Extracellular vesicle proteins from untreated human Caco-2 colorectal cancer cells (1 to 280 of 1680)

Conditioned medium from Caco-2 colorectal cancer cells cultured for 18 hours without lipopolysaccharide was concentrated, and vesicles were pelleted at 100,000 g. This fraction is a crude extracellular vesicle preparation. Caco-2 cells take on enterocyte-like, brush-border features in culture.

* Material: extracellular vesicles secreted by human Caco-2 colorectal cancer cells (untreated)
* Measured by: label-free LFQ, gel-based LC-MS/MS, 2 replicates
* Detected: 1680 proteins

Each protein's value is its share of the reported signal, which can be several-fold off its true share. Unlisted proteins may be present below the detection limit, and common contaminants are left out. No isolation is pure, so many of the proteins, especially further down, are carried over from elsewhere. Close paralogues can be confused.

1. PDCD6IP Programmed cell death 6-interacting protein [Q8WUM4]	3.6%, annotated in: cytoplasm and cytosol
2. FN1 Fibronectin [P02751]	3.3%, annotated in: secreted and extracellular space
3. HSPA8 Heat shock cognate 71 kDa protein [P11142]	2.7%, annotated in: cytoplasm and melanosome
4. SLC2A3/SLC2A14 Solute carrier family 2, facilitated glucose transporter member 3 [P11169]	2.5%, annotated in: cell membrane and perikaryon
5. DPP4 Dipeptidyl peptidase 4 [P27487]	2.1%, annotated in: secreted and cell membrane
6. IST1 IST1 homolog [P53990]	1.7%, annotated in: cytoplasmic vesicle and cytoplasm
7. ATP1A1 Sodium/potassium-transporting ATPase subunit alpha-1 [P05023]	1.5%, annotated in: cell membrane and basolateral cell membrane
8. ANXA2/ANXA2P2 Annexin A2 [P07355]	1.4%, annotated in: secreted and extracellular space
9. ENO1 Alpha-enolase [P06733]	1.3%, annotated in: cytoplasm and cell membrane
10. GAPDH/GAPDHS Glyceraldehyde-3-phosphate dehydrogenase [P04406]	1.2%, annotated in: cytoplasm and cytosol
11. CHMP4B Charged multivesicular body protein 4b [Q9H444]	1.2%, annotated in: cytoplasm and cytosol
12. H2AC14/H2AC12/H2AC18/… Histone H2A type 1-J [Q99878]	1.1%, annotated in: nucleus and chromosome
13. HSPG2 Basement membrane-specific heparan sulfate proteoglycan core protein [P98160]	1.1%, annotated in: secreted and extracellular space
14. HSP90AB1/HSP90AB3P Heat shock protein HSP 90-beta [P08238]	1.1%, annotated in: cytoplasm and melanosome
15. VIL1/AVIL Villin-1 [P09327]	1.1%, annotated in: cytoplasm and cytoskeleton
16. CLTC Clathrin heavy chain 1 [Q00610]	1%, annotated in: cytoplasmic vesicle membrane and membrane
17. H4C1 Histone H4 [P62805]	1%, annotated in: nucleus and chromosome
18. SDCBP Syntenin-1 [O00560]	0.94%, annotated in: cell junction and focal adhesion
19. H2BC14/H2BC15/H2BC9/… Histone H2B type 1-M [Q99879]	0.94%, annotated in: nucleus and chromosome
20. RPS27A/UBA52 Ubiquitin-ribosomal protein eS31 fusion protein [P62979]	0.9%, annotated in: cytoplasm and nucleus
21. VPS4B Vacuolar protein sorting-associated protein 4B [O75351]	0.9%, annotated in: late endosome membrane
22. EEF1A1/EEF1A1P5 Elongation factor 1-alpha 1 [P68104]	0.88%, annotated in: cytoplasm and nucleus
23. PROM1 Prominin-1 [O43490]	0.87%, annotated in: apical cell membrane and cell projection
24. APOE Apolipoprotein E [P02649]	0.86%, annotated in: secreted and extracellular space
25. H3C15/H3-3A/H3-4/… Histone H3.2 [Q71DI3]	0.82%, annotated in: nucleus and chromosome
26. SLC3A2 Amino acid transporter heavy chain SLC3A2 [P08195]	0.76%, annotated in: apical cell membrane and cell membrane
27. ACTN4 Alpha-actinin-4 [O43707]	0.75%, annotated in: nucleus and cytoplasm
28. FASN Fatty acid synthase [P49327]	0.74%, annotated in: cytoplasm and melanosome
29. CHMP2B Charged multivesicular body protein 2b [Q9UQN3]	0.74%, annotated in: cytoplasm and cytosol
30. CC2D1A Coiled-coil and C2 domain-containing protein 1A [Q6P1N0]	0.71%, annotated in: cytoplasm and nucleus
31. CHMP2A Charged multivesicular body protein 2a [O43633]	0.66%, annotated in: late endosome membrane and nucleus
32. KRT18 Keratin, type I cytoskeletal 18 [P05783]	0.65%, annotated in: nucleus and cytoplasm
33. MYH9/ACIN1 Myosin-9 [P35579]	0.61%, annotated in: cytoplasm and cytoskeleton
34. LGALS3 Galectin-3 [P17931]	0.61%, annotated in: cytoplasm and nucleus
35. HSPA1A Heat shock 70 kDa protein 1A/1B [P08107]	0.58%
36. JUP Junction plakoglobin [F5GWP8]	0.58%
37. LDHB/LDHC L-lactate dehydrogenase B chain [P07195]	0.55%, annotated in: cytoplasm and mitochondrion
38. CLIC1 Chloride intracellular channel protein 1 [O00299]	0.53%, annotated in: nucleus and cytoplasm
39. TUBB4B Tubulin beta-4B chain [P68371]	0.5%, annotated in: cytoplasm and cytoskeleton
40. EZR Ezrin [P15311]	0.49%, annotated in: apical cell membrane and cell projection
41. FLNB Filamin-B [O75369]	0.47%, annotated in: cytoplasm and cell cortex
42. ANXA4 Annexin A4 [P09525]	0.46%, annotated in: zymogen granule membrane
43. VTA1 Vacuolar protein sorting-associated protein VTA1 homolog [Q9NP79]	0.45%, annotated in: cytoplasm and endosome membrane
44. BROX BRO1 domain-containing protein BROX [Q5VW32]	0.45%, annotated in: nucleus
45. SPTBN1 Spectrin beta chain, non-erythrocytic 1 [Q01082]	0.45%, annotated in: cytoplasm and cytoskeleton
46. ALDOA Fructose-bisphosphate aldolase A [P04075]	0.44%, annotated in: cytoplasm and myofibril
47. PRKDC DNA-dependent protein kinase catalytic subunit [P78527]	0.43%, annotated in: nucleus and nucleolus
48. PGK1 Phosphoglycerate kinase 1 [P00558]	0.42%, annotated in: cytoplasm and cytosol
49. CSE1L Exportin-2 [P55060]	0.41%, annotated in: cytoplasm and nucleus
50. LDHA L-lactate dehydrogenase A chain [P00338]	0.41%, annotated in: cytoplasm
51. ANXA13 Annexin A13 [P27216]	0.38%, annotated in: apical cell membrane and cell membrane
52. MSN Moesin [P26038]	0.38%, annotated in: cell membrane and cytoplasm
53. ACTA1/ACTC1/ACTG2/… Actin, alpha skeletal muscle [P68133]	0.38%, annotated in: cytoplasm and cytoskeleton
54. SLC2A1 Solute carrier family 2, facilitated glucose transporter member 1 [P11166]	0.37%, annotated in: cell membrane and melanosome
55. CHMP1A Charged multivesicular body protein 1a [Q9HD42]	0.37%, annotated in: cytoplasm and endosome membrane
56. PKM/PKLR Pyruvate kinase PKM [P14618]	0.37%, annotated in: cytoplasm and nucleus
57. H1-4 Histone H1.4 [P10412]	0.36%, annotated in: nucleus and chromosome
58. CTNNA1/CTNNA3 Catenin alpha-1 [P35221]	0.36%, annotated in: cytoplasm and cytoskeleton
59. AHCY Adenosylhomocysteinase [P23526]	0.36%, annotated in: cytoplasm and melanosome
60. HSP90AA1/HSP90AA2P/HSP90AA4P Heat shock protein HSP 90-alpha [P07900]	0.34%, annotated in: nucleus and cytoplasm
61. TPI1 Triosephosphate isomerase [P60174]	0.33%, annotated in: cytoplasm
62. SCYL1 N-terminal kinase-like protein [Q96KG9]	0.32%, annotated in: cytoplasm and cytoskeleton
63. EEF2 Elongation factor 2 [P13639]	0.32%, annotated in: cytoplasm and nucleus
64. VPS4A Vacuolar protein sorting-associated protein 4A [Q9UN37]	0.32%, annotated in: late endosome membrane and midbody
65. SLC1A5 Neutral amino acid transporter B(0) [Q15758]	0.32%, annotated in: cell membrane and melanosome
66. SLC11A2 Natural resistance-associated macrophage protein 2 [P49281]	0.31%, annotated in: early endosome membrane and apical cell membrane
67. GANAB Neutral alpha-glucosidase AB [Q14697]	0.31%, annotated in: endoplasmic reticulum and Golgi
68. MUC13 Mucin-13 [Q9H3R2]	0.31%, annotated in: cell membrane and apical cell membrane
69. YWHAE 14-3-3 protein epsilon [P62258]	0.31%, annotated in: nucleus and cytoplasm
70. AHNAK Neuroblast differentiation-associated protein AHNAK [Q09666]	0.31%, annotated in: nucleus
71. CKB Creatine kinase B-type [P12277]	0.3%, annotated in: cytoplasm and cytosol
72. IQGAP1 Ras GTPase-activating-like protein IQGAP1 [P46940]	0.3%, annotated in: cell membrane and nucleus
73. MYO1D/MYO1G Unconventional myosin-Id [O94832]	0.3%, annotated in: cytoplasm and perikaryon
74. CAPN7 Calpain-7 [Q9Y6W3]	0.29%, annotated in: nucleus
75. ALPP Alkaline phosphatase, placental type [P05187]	0.29%, annotated in: cell membrane
76. MFGE8 Lactadherin [Q08431]	0.29%, annotated in: membrane and secreted
77. EHD1 EH domain-containing protein 1 [Q9H4M9]	0.28%, annotated in: recycling endosome membrane and early endosome membrane
78. CFL1 Cofilin-1 [P23528]	0.28%, annotated in: nucleus and cytoplasm
79. SI Sucrase-isomaltase, intestinal [P14410]	0.28%, annotated in: apical cell membrane
80. DIP2B Disco-interacting protein 2 homolog B [Q9P265]	0.27%, annotated in: cell projection and dendrite
81. ANXA11 Annexin A11 [P50995]	0.27%, annotated in: cytoplasm and melanosome
82. CHMP5 Charged multivesicular body protein 5 [Q9NZZ3]	0.26%, annotated in: cytoplasm and cytosol
83. CHMP3 Charged multivesicular body protein 3 [Q9Y3E7]	0.26%, annotated in: cytoplasm and cytosol
84. ANXA5 Annexin A5 [P08758]	0.26%
85. FLNA Filamin-A [P21333]	0.26%, annotated in: cytoplasm and cell cortex
86. RAC1 Ras-related C3 botulinum toxin substrate 1 [P63000]	0.25%, annotated in: cell membrane and melanosome
87. HSPA5 Endoplasmic reticulum chaperone BiP [P11021]	0.25%, annotated in: endoplasmic reticulum and melanosome
88. YWHAZ 14-3-3 protein zeta/delta [P63104]	0.25%, annotated in: cytoplasm and melanosome
89. PRDX1 Peroxiredoxin-1 [Q06830]	0.25%, annotated in: cytoplasm and melanosome
90. SUSD2 Sushi domain-containing protein 2 [Q9UGT4]	0.25%, annotated in: cell membrane
91. LAMA5 Laminin subunit alpha-5 [O15230]	0.25%, annotated in: secreted and extracellular space
92. NAALAD2 N-acetylated-alpha-linked acidic dipeptidase 2 [Q9Y3Q0]	0.24%, annotated in: cell membrane
93. LAMP1 Lysosome-associated membrane glycoprotein 1 [P11279]	0.24%, annotated in: lysosome and endosome membrane
94. MYOF Myoferlin [Q9NZM1]	0.24%, annotated in: cell membrane and nucleus
95. DYNC1H1 Cytoplasmic dynein 1 heavy chain 1 [Q14204]	0.24%, annotated in: cytoplasm and cytoskeleton
96. STAMBP STAM-binding protein [O95630]	0.23%, annotated in: nucleus and membrane
97. KPNB1 Importin subunit beta-1 [Q14974]	0.23%, annotated in: cytoplasm and nucleus
98. STXBP2 Syntaxin-binding protein 2 [Q15833]	0.23%
99. EPCAM Epithelial cell adhesion molecule [P16422]	0.23%, annotated in: lateral cell membrane and cell junction
100. TFRC/TFR2 Transferrin receptor protein 1 [P02786]	0.23%, annotated in: cell membrane and melanosome
101. SPTAN1 Spectrin alpha chain, non-erythrocytic 1 [Q13813]	0.22%, annotated in: cytoplasm and cytoskeleton
102. NHERF1 Na(+)/H(+) exchange regulatory cofactor NHE-RF1 [O14745]	0.22%, annotated in: cytoplasm and apical cell membrane
103. CD55 Complement decay-accelerating factor [P08174]	0.22%, annotated in: cell membrane and secreted
104. CD63 CD63 antigen [P08962]	0.21%, annotated in: cell membrane and lysosome
105. RDX Radixin [P35241]	0.21%, annotated in: cell membrane and cytoplasm
106. PEX5 Peroxisomal targeting signal 1 receptor [P50542]	0.21%, annotated in: cytoplasm and cytosol
107. SDCBP2 Syntenin-2 [Q9H190]	0.2%, annotated in: cytoplasm and nucleus
108. HSP90B1/HSP90B2P Endoplasmin [P14625]	0.2%, annotated in: endoplasmic reticulum and sarcoplasmic reticulum lumen
109. LSR Lipolysis-stimulated lipoprotein receptor [Q86X29]	0.2%, annotated in: cell membrane and cell junction
110. GSTP1 Glutathione S-transferase P [P09211]	0.19%, annotated in: cytoplasm and mitochondrion
111. CDH1 Cadherin-1 [P12830]	0.19%, annotated in: cell junction and adherens junction
112. TPM3 Tropomyosin alpha-3 chain [P06753]	0.18%, annotated in: cytoplasm and cytoskeleton
113. GDI2 Rab GDP dissociation inhibitor beta [P50395]	0.18%, annotated in: cytoplasm and membrane
114. APLP2 Amyloid beta precursor like protein 2 [Q06481]	0.18%, annotated in: cell membrane and nucleus
115. CDH17 Cadherin-17 [Q12864]	0.18%, annotated in: cell membrane
116. IDH1 Isocitrate dehydrogenase [NADP] cytoplasmic [O75874]	0.18%, annotated in: cytoplasm and cytosol
117. PRSS8 Prostasin [Q16651]	0.17%, annotated in: cell membrane and secreted
118. ABCC2 ATP-binding cassette sub-family C member 2 [Q92887]	0.17%, annotated in: apical cell membrane
119. CTNND1 Catenin delta-1 [O60716]	0.17%, annotated in: cell junction and adherens junction
120. MYO1B Unconventional myosin-Ib [O43795]	0.16%
121. ITGB1 Integrin beta-1 [P05556]	0.16%, annotated in: cell membrane and cell projection
122. MVP Major vault protein [Q14764]	0.16%, annotated in: cytoplasm and nucleus
123. H1-5 Histone H1.5 [P16401]	0.16%, found in 1 of 2, annotated in: nucleus and chromosome
124. CD9 CD9 antigen [P21926]	0.16%, annotated in: cell membrane and membrane
125. ANXA3 Annexin A3 [P12429]	0.15%
126. CD2AP CD2-associated protein [Q9Y5K6]	0.15%, annotated in: cytoplasm and cytoskeleton
127. GNB2/GNB4/GNB3 Guanine nucleotide-binding protein G(I)/G(S)/G(T) subunit beta-2 [P62879]	0.15%, annotated in: cytoplasm and perinuclear region
128. LAMC1 Laminin subunit gamma-1 [P11047]	0.15%, annotated in: secreted and extracellular space
129. PDIA3 Protein disulfide-isomerase A3 [P30101]	0.15%, annotated in: endoplasmic reticulum and melanosome
130. GPI Glucose-6-phosphate isomerase [P06744]	0.15%, annotated in: cytoplasm and secreted
131. PPIA/PPIAL4A/PPIAL4D Peptidyl-prolyl cis-trans isomerase A [P62937]	0.15%, annotated in: cytoplasm and secreted
132. LGALS3BP Galectin-3-binding protein [Q08380]	0.15%, annotated in: secreted and extracellular space
133. CHMP1B Charged multivesicular body protein 1b [Q7LBR1]	0.14%, annotated in: cytoplasm and cytosol
134. TSG101 Tumor susceptibility gene 101 protein [Q99816]	0.14%, annotated in: cytoplasm and early endosome membrane
135. ALDH1A1/ALDH1A2 Aldehyde dehydrogenase 1A1 [P00352]	0.14%, annotated in: cytoplasm and cytosol
136. ABCB1/ABCB4/ABCB11 ATP-dependent translocase ABCB1 [P08183]	0.14%, annotated in: cell membrane and apical cell membrane
137. YWHAB 14-3-3 protein beta/alpha [P31946]	0.13%, annotated in: cytoplasm and melanosome
138. RAP1B/RAP1BL Ras-related protein Rap-1b [P61224]	0.13%, annotated in: cell membrane and cytoplasm
139. B2M Beta-2-microglobulin [P61769]	0.13%, annotated in: secreted and cell surface
140. SPINT1 Kunitz-type protease inhibitor 1 [O43278]	0.13%, annotated in: secreted and cytoplasm
141. BSG Basigin [P35613]	0.13%, annotated in: melanosome and cell membrane
142. RAN GTP-binding nuclear protein Ran [P62826]	0.13%, annotated in: nucleus and cytoplasm
143. CTSD Cathepsin D [P07339]	0.13%, annotated in: lysosome and melanosome
144. GNB1 Guanine nucleotide-binding protein G(I)/G(S)/G(T) subunit beta-1 [P62873]	0.13%
145. GPC3/ERO1A Glypican-3 [P51654]	0.12%, annotated in: cell membrane
146. CCT8 T-complex protein 1 subunit theta [P50990]	0.12%, annotated in: cytoplasm and cytoskeleton
147. EHD4 EH domain-containing protein 4 [Q9H223]	0.12%, annotated in: early endosome membrane and recycling endosome membrane
148. DSP Desmoplakin [P15924]	0.12%, annotated in: cell junction and desmosome
149. UEVLD Ubiquitin-conjugating enzyme E2 variant 3 [Q8IX04]	0.12%
150. STOM Stomatin [P27105]	0.12%, annotated in: cell membrane and cytoplasm
151. RAB7A Ras-related protein Rab-7a [P51149]	0.12%, annotated in: cytoplasmic vesicle and phagosome membrane
152. MYO1C Unconventional myosin-Ic [O00159]	0.12%, annotated in: cytoplasm and nucleus
153. CD59 CD59 glycoprotein [P13987]	0.12%, annotated in: cell membrane and secreted
154. EIF4A1 Eukaryotic initiation factor 4A-I [P60842]	0.12%, annotated in: cytoplasm and perinuclear region
155. ATP1B1 Sodium/potassium-transporting ATPase subunit beta-1 [P05026]	0.12%, annotated in: cell membrane and apical cell membrane
156. TUBB/TUBB8B Tubulin beta chain [P07437]	0.11%, annotated in: cytoplasm and cytoskeleton
157. WDR1 WD repeat-containing protein 1 [O75083]	0.11%, annotated in: cytoplasm and cytoskeleton
158. CDC42/RHOJ/RHOQ Cell division control protein 42 homolog [P60953]	0.11%, annotated in: cell membrane and cytoplasm
159. GLG1 Golgi apparatus protein 1 [Q92896]	0.11%, annotated in: Golgi and cytoplasm
160. ADAM10 Disintegrin and metalloproteinase domain-containing protein 10 [O14672]	0.11%, annotated in: cell membrane and Golgi
161. MYH14 Myosin-14 [Q7Z406]	0.11%
162. TM9SF1 Transmembrane 9 superfamily member 1 [O15321]	0.11%, annotated in: lysosome and cytoplasmic vesicle
163. BST2 Bone marrow stromal antigen 2 [Q10589]	0.11%, annotated in: Golgi and cell membrane
164. TCP1 T-complex protein 1 subunit alpha [P17987]	0.11%, annotated in: cytoplasm and cytosol
165. PPP1CA Serine/threonine-protein phosphatase PP1-alpha catalytic subunit [P62136]	0.11%, annotated in: cytoplasm and nucleus
166. STIP1 Stress-induced-phosphoprotein 1 [P31948]	0.11%, annotated in: cytoplasm and nucleus
167. ATP1B3 Sodium/potassium-transporting ATPase subunit beta-3 [P54709]	0.11%, annotated in: apical cell membrane and basolateral cell membrane
168. DPEP1 Dipeptidase 1 [P16444]	0.11%, annotated in: apical cell membrane and cell projection
169. PDZK1/PDZK1P1 Na(+)/H(+) exchange regulatory cofactor NHE-RF3 [Q5T2W1]	0.11%, annotated in: membrane and cell membrane
170. EPS8L2 Epidermal growth factor receptor kinase substrate 8-like protein 2 [Q9H6S3]	0.1%, annotated in: cytoplasm and cell projection
171. MARCKS Myristoylated alanine-rich C-kinase substrate [P29966]	0.1%, annotated in: cell membrane and cytoplasm
172. STX3 Syntaxin-3 [Q13277]	0.1%, annotated in: apical cell membrane and nucleus
173. LAMB1 Laminin subunit beta-1 [P07942]	0.1%, annotated in: secreted and extracellular space
174. MELTF Melanotransferrin [P08582]	0.1%, annotated in: cell membrane
175. CDHR5 Cadherin-related family member 5 [Q9HBB8]	0.098%, annotated in: apical cell membrane and cell projection
176. EPRS1 Bifunctional glutamate/proline--tRNA ligase [P07814]	0.097%, annotated in: cytoplasm and cytosol
177. GSTA1/GSTA3/GSTA5 Glutathione S-transferase A1 [P08263]	0.097%, annotated in: cytoplasm
178. ATIC Bifunctional purine biosynthesis protein ATIC [P31939]	0.096%, annotated in: cytoplasm and cytosol
179. ANPEP Aminopeptidase N [P15144]	0.096%, annotated in: cell membrane
180. PGD 6-phosphogluconate dehydrogenase, decarboxylating [P52209]	0.094%, annotated in: cytoplasm
181. VPS35 Vacuolar protein sorting-associated protein 35 [Q96QK1]	0.093%, annotated in: cytoplasm and membrane
182. CCT3 T-complex protein 1 subunit gamma [P49368]	0.093%, annotated in: cytoplasm
183. CCT4 T-complex protein 1 subunit delta [P50991]	0.093%, annotated in: cytoplasm and melanosome
184. PRDX6 Peroxiredoxin-6 [P30041]	0.093%, annotated in: cytoplasm and lysosome
185. CST3 Cystatin-C [P01034]	0.092%, annotated in: secreted
186. SDC4 Syndecan-4 [P31431]	0.092%, annotated in: membrane and secreted
187. HLA-A HLA class I histocompatibility antigen, A alpha chain [P04439]	0.092%, annotated in: cell membrane and endoplasmic reticulum
188. ATP2B1/ATP2B2 Plasma membrane calcium-transporting ATPase 1 [P20020]	0.091%, annotated in: cell membrane and basolateral cell membrane
189. IQGAP2 Ras GTPase-activating-like protein IQGAP2 [Q13576]	0.091%
190. DHX9 ATP-dependent RNA helicase A [Q08211]	0.09%, annotated in: nucleus and nucleoplasm
191. ITGA2 Integrin alpha-2 [P17301]	0.09%, annotated in: membrane
192. AGRN Agrin [O00468]	0.09%, annotated in: secreted and extracellular space
193. EEF1G Elongation factor 1-gamma [P26641]	0.089%
194. CAD Multifunctional protein CAD [P27708]	0.089%, annotated in: cytoplasm and nucleus
195. PLXNB2 Plexin-B2 [O15031]	0.089%, annotated in: cell membrane
196. CTNNB1 Catenin beta-1 [P35222]	0.089%, annotated in: cytoplasm and nucleus
197. AP2B1 AP-2 complex subunit beta [P63010]	0.088%, annotated in: cell membrane and membrane
198. CHMP4C Charged multivesicular body protein 4c [Q96CF2]	0.087%, annotated in: cytoplasm and cytosol
199. RPSA Small ribosomal subunit protein uS2 [P08865]	0.087%, annotated in: cell membrane and cytoplasm
200. PTPN23 Tyrosine-protein phosphatase non-receptor type 23 [Q9H3S7]	0.085%, annotated in: nucleus and cytoplasm
201. ANO6 Anoctamin-6 [Q4KMQ2]	0.085%, annotated in: cell membrane
202. ALDH3B1/ALDH3B2 Aldehyde dehydrogenase family 3 member B1 [P43353]	0.085%, annotated in: cell membrane
203. TMEM45B Transmembrane protein 45B [Q96B21]	0.083%, annotated in: endosome membrane and lysosome
204. GNAS Guanine nucleotide-binding protein G(s) subunit alpha isoforms short [P63092]	0.083%, annotated in: cell membrane
205. CCT2 T-complex protein 1 subunit beta [P78371]	0.083%, annotated in: cytoplasm
206. PLCB3 1-phosphatidylinositol 4,5-bisphosphate phosphodiesterase beta-3 [Q01970]	0.082%, annotated in: cytoplasm and membrane
207. MTHFD1 C-1-tetrahydrofolate synthase, cytoplasmic [P11586]	0.082%, annotated in: cytoplasm
208. SCARB2 Lysosome membrane protein 2 [Q14108]	0.082%, annotated in: lysosome
209. CAPZB F-actin-capping protein subunit beta [P47756]	0.082%, annotated in: cytoplasm and cytoskeleton
210. S100A10 Protein S100-A10 [P60903]	0.081%
211. GNA11 Guanine nucleotide-binding protein subunit alpha-11 [P29992]	0.08%, annotated in: cell membrane and cytoplasm
212. COPA Coatomer subunit alpha [P53621]	0.08%, annotated in: cytoplasm and Golgi
213. YWHAQ 14-3-3 protein theta [P27348]	0.08%, annotated in: cytoplasm
214. HNRNPU Heterogeneous nuclear ribonucleoprotein U [Q00839]	0.08%, annotated in: nucleus and chromosome
215. ACTR3 Actin-related protein 3 [P61158]	0.079%, annotated in: cytoplasm and cytoskeleton
216. ITGB4 Integrin beta-4 [P16144]	0.079%, annotated in: cell membrane and cell junction
217. AARS1 Alanine--tRNA ligase, cytoplasmic [P49588]	0.079%, annotated in: cytoplasm and nucleus
218. CYFIP1 Cytoplasmic FMR1-interacting protein 1 [Q7L576]	0.078%, annotated in: cytoplasm and perinuclear region
219. HYOU1/TEX15 Hypoxia up-regulated protein 1 [Q9Y4L1]	0.078%, annotated in: endoplasmic reticulum
220. RACK1 Small ribosomal subunit protein RACK1 [P63244]	0.077%, annotated in: cell membrane and cytoplasm
221. SCARB1 Scavenger receptor class B member 1 [Q8WTV0]	0.076%, annotated in: cell membrane and membrane
222. SERINC5 Serine incorporator 5 [Q86VE9]	0.076%, annotated in: cell membrane and cytoplasm
223. UBA1 Ubiquitin-like modifier-activating enzyme 1 [P22314]	0.076%, annotated in: cytoplasm and mitochondrion
224. CTTN Src substrate cortactin [Q14247]	0.075%, annotated in: cytoplasm and cytoskeleton
225. RHOA Transforming protein RhoA [P61586]	0.074%, annotated in: cell membrane and cytoplasm
226. CCT5 T-complex protein 1 subunit epsilon [P48643]	0.073%, annotated in: cytoplasm and cytoskeleton
227. RPS3 Small ribosomal subunit protein uS3 [P23396]	0.073%, annotated in: cytoplasm and nucleus
228. PACSIN3 Protein kinase C and casein kinase substrate in neurons protein 3 [Q9UKS6]	0.073%, annotated in: cytoplasm and cell membrane
229. RAB11B/RAB11A Ras-related protein Rab-11B [Q15907]	0.073%, annotated in: recycling endosome membrane and cytoplasmic vesicle
230. CPD Carboxypeptidase D [O75976]	0.073%, annotated in: cell membrane
231. ROCK2 Rho-associated protein kinase 2 [O75116]	0.072%, annotated in: cytoplasm and cell membrane
232. YES1/FGR Tyrosine-protein kinase Yes [P07947]	0.072%, annotated in: cell membrane and cytoplasm
233. FLOT1 Flotillin-1 [O75955]	0.072%, annotated in: cell membrane and endosome
234. FOLR1 Folate receptor alpha [P15328]	0.072%, annotated in: cell membrane and apical cell membrane
235. ANXA6 Annexin [E5RK69]	0.071%
236. ST13/ST13P5/ST13P4 Hsc70-interacting protein [P50502]	0.071%, annotated in: cytoplasm
237. SLC26A2 Sulfate transporter [P50443]	0.071%, annotated in: cell membrane and apical cell membrane
238. SERPINH1 Serpin H1 [P50454]	0.071%, annotated in: endoplasmic reticulum
239. SLC16A1 Monocarboxylate transporter 1 [P53985]	0.07%, annotated in: cell membrane and basolateral cell membrane
240. VCL Vinculin [P18206]	0.07%, annotated in: cell membrane and cell junction
241. HNRNPK Heterogeneous nuclear ribonucleoprotein K [P61978]	0.07%, annotated in: cytoplasm and nucleus
242. NIBAN2 Protein Niban 2 [Q96TA1]	0.069%, annotated in: cytoplasm and cytosol
243. SLC7A5 Large neutral amino acids transporter small subunit 1 [Q01650]	0.068%, annotated in: apical cell membrane and cell membrane
244. PSMD2 26S proteasome non-ATPase regulatory subunit 2 [Q13200]	0.068%
245. GFPT1 Glutamine--fructose-6-phosphate aminotransferase [isomerizing] 1 [Q06210]	0.068%
246. OCLN Occludin [Q16625]	0.068%, annotated in: cell membrane and cell junction
247. KIF5B/KIF5A Kinesin-1 heavy chain [P33176]	0.067%, annotated in: cytoplasm and cytoskeleton
248. CPNE3 Copine-3 [O75131]	0.066%, annotated in: nucleus and cytoplasm
249. HNRNPM Heterogeneous nuclear ribonucleoprotein M [P52272]	0.066%, annotated in: nucleus and nucleolus
250. FLOT2 Flotillin-2 [Q14254]	0.066%, annotated in: cell membrane and membrane
251. MYO6 Unconventional myosin-VI [Q9UM54]	0.066%, annotated in: Golgi and nucleus
252. CAPZA1 F-actin-capping protein subunit alpha-1 [P52907]	0.065%, annotated in: cytoplasm and cytoskeleton
253. CXADR Coxsackievirus and adenovirus receptor [P78310]	0.065%, annotated in: cell membrane and basolateral cell membrane
254. F11R Junctional adhesion molecule A [Q9Y624]	0.065%, annotated in: cell junction and tight junction
255. TKT Transketolase [P29401]	0.065%
256. CORO1C/CORO6 Coronin-1C [Q9ULV4]	0.064%, annotated in: cell membrane and cell projection
257. LCP1 Plastin-2 [P13796]	0.064%, annotated in: cytoplasm and cytoskeleton
258. RPS11 Small ribosomal subunit protein uS17 [P62280]	0.064%, annotated in: cytoplasm and nucleus
259. MEP1A Meprin A subunit alpha [Q16819]	0.063%, annotated in: membrane
260. CLU Clusterin [P10909]	0.063%, annotated in: secreted and cytoplasm
261. CNP 2',3'-cyclic-nucleotide 3'-phosphodiesterase [P09543]	0.063%, annotated in: membrane and melanosome
262. CCT7 T-complex protein 1 subunit eta [Q99832]	0.063%, annotated in: cytoplasm
263. TSPAN8 Tetraspanin-8 [P19075]	0.062%, annotated in: cell membrane
264. MDH1 Malate dehydrogenase, cytoplasmic [P40925]	0.062%, annotated in: cytoplasm and cytosol
265. ACSL4 Long-chain-fatty-acid--CoA ligase 4 [O60488]	0.062%, annotated in: mitochondrion and peroxisome
266. PCBP1/PCBP4 Poly(rC)-binding protein 1 [Q15365]	0.062%, annotated in: nucleus and cytoplasm
267. RPL10A Large ribosomal subunit protein uL1 [P62906]	0.062%, annotated in: cytoplasm
268. ARPC2 Actin-related protein 2/3 complex subunit 2 [O15144]	0.061%, annotated in: cytoplasm and cytoskeleton
269. ITGA6 Integrin alpha-6 [P23229]	0.06%, annotated in: cell membrane
270. CC2D1B Coiled-coil and C2 domain-containing protein 1B [Q5T0F9]	0.06%, annotated in: nucleus
271. PHGDH D-3-phosphoglycerate dehydrogenase [O43175]	0.06%
272. DARS1 Aspartate--tRNA ligase, cytoplasmic [P14868]	0.06%, annotated in: cytoplasm and cytosol
273. IGF2R Cation-independent mannose-6-phosphate receptor [P11717]	0.06%, annotated in: Golgi and endosome membrane
274. PLS3 Plastin-3 [P13797]	0.06%, annotated in: cytoplasm
275. MYL6 Myosin light polypeptide 6 [P60660]	0.059%
276. VCP Transitional endoplasmic reticulum ATPase [P55072]	0.059%, annotated in: cytoplasm and cytosol
277. PSAP Prosaposin [P07602]	0.058%, annotated in: lysosome and secreted
278. DDX17 Probable ATP-dependent RNA helicase DDX17 [Q92841]	0.058%, annotated in: nucleus and nucleolus
279. C3 Complement C3 [P01024]	0.058%, annotated in: secreted and cell surface
280. CCT6A T-complex protein 1 subunit zeta [P40227]	0.058%, annotated in: cytoplasm

The ESCRT machinery involved in exosome biogenesis is strongly represented: ALIX (PDCD6IP), IST1, CHMP4B, CHMP2A, CHMP2B, VPS4B, VTA1 and BROX, together with syntenin-1. Brush-border and apical proteins such as villin-1, dipeptidyl peptidase 4 and prominin-1 reflect the enterocyte-like character of these cells.